Title: Sus scrofa CARNS1 Carnosine synthase 1

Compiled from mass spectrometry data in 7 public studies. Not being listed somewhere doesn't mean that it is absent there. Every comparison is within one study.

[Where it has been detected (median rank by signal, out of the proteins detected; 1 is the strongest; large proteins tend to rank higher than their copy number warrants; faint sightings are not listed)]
  skeletal muscle — #410 of 1900 (2 studies, 290 to 520)
  skeletal muscle — #350 of 780 (1 study)
  fermented sausage (Sus scrofa with Lactococcus lactis) — #840 of 1900 (1 study)
  liver — #1400 of 3700 (2 studies, 570 to 2100)
  longissimus dorsi muscle — #2000 of 5100 (1 study)

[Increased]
  longissimus dorsi muscle of large-body Lijiang pigs; 6 months vs 0 months old, large-body Lijiang pigs: 8.1x (n=3)
  longissimus dorsi muscle of small-body Lijiang pigs; 6 months vs 0 months old, small-body Lijiang pigs: 2.9x (n=3)

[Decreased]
  skeletal muscle (tibialis cranialis) of 3.5-month-old pigs; Duchenne muscular dystrophy model (DMD exon 52 deletion) vs wild type: 2x (n=3)